Title: misshapen-like kinase 1 (mink1) in Danio rerio [A0A2R8QM71]

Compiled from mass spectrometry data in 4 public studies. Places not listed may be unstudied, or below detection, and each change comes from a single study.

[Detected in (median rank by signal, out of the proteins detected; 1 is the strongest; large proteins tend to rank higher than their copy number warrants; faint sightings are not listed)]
  liver	rank 2000 of 5200 (1 study)
  atrium	rank 2600 of 5300 (1 study)
  ventricle	rank 2500 of 5000 (1 study)
  embryo	rank 4200 of 7700 (1 study)

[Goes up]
  zebrafish PAC2 embryonic cell line cultured cells | day 28 (late stationary phase) vs day 4 (early exponential phase) | quantified only in day 28 (n=3)